BT_1528, histidine kinase (EC 2.7.13.3), Bacteroides thetaiotaomicron [Q8A7J6]

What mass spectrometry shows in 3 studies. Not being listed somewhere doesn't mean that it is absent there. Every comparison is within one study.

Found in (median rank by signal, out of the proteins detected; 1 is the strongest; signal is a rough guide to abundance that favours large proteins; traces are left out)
  cultured cells (Bacteroides thetaiotaomicron with Agathobacter rectalis) [rank 300 of 2000 (1 study)]

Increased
  Bacteroides thetaiotaomicron VPI-5482 cultures in minimal medium; egg-white protein vs glucose as sole carbon source: 5.9× (n=3)
  Bacteroides thetaiotaomicron VPI-5482 cultures in minimal medium; mucin vs glucose as sole carbon source: 2.6× (n=3)
  Bacteroides thetaiotaomicron VPI-5482 cultures in minimal medium; soy protein vs glucose as sole carbon source: 3.8× (n=3)
  Bacteroides thetaiotaomicron VPI-5482 cultures in minimal medium; yeast protein vs glucose as sole carbon source: 3.1× (n=3)
  Bacteroides thetaiotaomicron VPI-5482 cultures in minimal medium; egg-white protein vs yeast protein as sole carbon source: 1.9× (n=4)
  whole cells of Bacteroides thetaiotaomicron VPI-5482; BT1221 (G6PDH) deletion vs wild type: 1.6× (n=6)
  whole cells of Bacteroides thetaiotaomicron VPI-5482; rokA (glucokinase) deletion vs wild type: 1.8× (n=5)